== Eukaryotic translation initiation factor 5A (eif5a), Xenopus tropicalis ==

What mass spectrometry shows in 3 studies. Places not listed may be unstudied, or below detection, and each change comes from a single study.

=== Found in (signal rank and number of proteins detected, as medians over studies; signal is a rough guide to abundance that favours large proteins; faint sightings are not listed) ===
* toe tip; #110 of 2300 (1 study)
* back skin; #120 of 2100 (1 study)
* toe tip with claw; #150 of 2100 (1 study)
* embryo; #160 of 1900 (1 study)

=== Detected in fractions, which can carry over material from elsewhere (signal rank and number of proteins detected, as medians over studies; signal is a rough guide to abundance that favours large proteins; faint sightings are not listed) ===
* skin, stratum corneum; #250 of 1200 (1 study)